Vitis vinifera Agmatine deiminase (VIT_17s0000g04660) [D7SIR1]

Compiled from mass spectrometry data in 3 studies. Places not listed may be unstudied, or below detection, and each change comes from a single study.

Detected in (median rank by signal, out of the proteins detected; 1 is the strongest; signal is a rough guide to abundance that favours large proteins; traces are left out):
berry mesocarp — no. 500 of 1400 (1 study)
berry skin — no. 520 of 1000 (1 study)
berry skin (Vitis vinifera with Vitis berlandieri with Vitis riparia) — no. 580 of 1000 (1 study)
leaf — no. 1100 of 2900 (1 study)
leaf (Vitis vinifera with Grapevine red blotch virus) — no. 1200 of 3000 (1 study)
leaf petiole (Vitis vinifera with Grapevine red blotch virus) — no. 1500 of 4000 (1 study)
leaf petiole — no. 1700 of 3900 (1 study)